**Gallus gallus VPS35 Vacuolar protein sorting-associated protein 35**

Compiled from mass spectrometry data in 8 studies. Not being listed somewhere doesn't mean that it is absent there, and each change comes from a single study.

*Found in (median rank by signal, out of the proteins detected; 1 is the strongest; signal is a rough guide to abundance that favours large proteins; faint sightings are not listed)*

* DT40 cells; #310 of 5100 (2 studies, 220 to 390)
* brain; #570 of 6300 (1 study)
* chondrogenic micromass culture; #580 of 5900 (1 study)
* embryonic fibroblasts; #580 of 2300 (1 study)
* midbrain; #930 of 5800 (1 study)
* liver; #1000 of 5300 (1 study)
* bursa of Fabricius (Gallus gallus with Reticuloendotheliosis virus); #1800 of 5600 (1 study)

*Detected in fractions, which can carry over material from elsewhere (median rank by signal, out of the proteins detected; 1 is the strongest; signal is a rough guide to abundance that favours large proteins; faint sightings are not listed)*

* DT40 cells, chromatin; #1200 of 4200 (1 study)

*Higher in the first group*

* day 15 vs day 1 of chondrogenic culture [chondrogenic micromass cultures from chicken embryonic limb bud chondroprogenitor cells]: 2× (n=3)
* day 6 vs day 1 of chondrogenic culture [chondrogenic micromass cultures from chicken embryonic limb bud chondroprogenitor cells]: 1.5× (n=3)